**Yersinia pestis dapD 2,3,4,5-tetrahydropyridine-2,6-dicarboxylate N-succinyltransferase**

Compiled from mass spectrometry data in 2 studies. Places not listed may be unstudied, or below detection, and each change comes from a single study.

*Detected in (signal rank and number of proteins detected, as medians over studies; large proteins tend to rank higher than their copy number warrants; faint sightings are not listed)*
- flea proventriculus (Yersinia pestis with Xenopsylla cheopis)	no. 95 of 1300 (1 study)
- cultured cells	no. 110 of 1600 (1 study)

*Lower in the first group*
- hdfR deletion vs wild type, grown at 37 °C [Yersinia pestis KIM10+ grown in LB broth at 37 °C to mid-exponential phase]: 1.8-fold (n=5)